Hydrolase related to 2-haloalkanoic acid dehalogenase (PF0165) in Pyrococcus furiosus

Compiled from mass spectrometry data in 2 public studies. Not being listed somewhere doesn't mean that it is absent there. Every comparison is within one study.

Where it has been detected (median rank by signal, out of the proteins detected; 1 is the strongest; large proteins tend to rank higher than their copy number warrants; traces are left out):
- cultured cells: no. 440 of 780 (2 studies, 340 to 550)

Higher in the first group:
- Pyrococcus furiosus DSM 3638 cells; severe heat shock (1 h) vs control: 1.5× (n=2)
- Pyrococcus furiosus DSM 3638 cells; severe heat shock (2 h) vs control: 1.7× (n=2)
- Pyrococcus furiosus DSM 3638 cells; severe heat shock (3 h) vs control: 1.5× (n=2)